# O-acetylhomoserine/O-acetylserine sulfhydrylase (Amuc_0790) in Akkermansia muciniphila

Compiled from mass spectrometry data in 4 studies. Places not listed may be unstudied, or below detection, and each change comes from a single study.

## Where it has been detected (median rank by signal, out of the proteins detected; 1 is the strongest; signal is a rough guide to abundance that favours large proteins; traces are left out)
* cultured cells [#250 of 1100 (2 studies, 150 to 350)]
* feces (Mus musculus with Bacteroides caecimuris with Akkermansia muciniphila) [#2100 of 3900 (1 study)]

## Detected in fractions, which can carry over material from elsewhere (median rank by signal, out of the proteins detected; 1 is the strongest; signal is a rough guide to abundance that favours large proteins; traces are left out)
* cultured cells, EV-free supernatant [#220 of 1000 (1 study)]

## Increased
* added Akkermansia muciniphila vs Bacteroides caecimuris alone, in control mice, in feces of gnotobiotic mice colonized with Bacteroides caecimuris: quantified only in wild type, +Akkermansia (n=6)
* added Akkermansia muciniphila vs Bacteroides caecimuris alone, in Hsp60-deleted mice, in feces of gnotobiotic mice colonized with Bacteroides caecimuris: quantified only in Hsp60 deletion, +Akkermansia (n=6)

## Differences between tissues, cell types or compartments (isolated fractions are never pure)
* extracellular vesicles vs EV-free supernatant, in secreted fractions of Akkermansia muciniphila culture medium: 4.7x lower (n=3)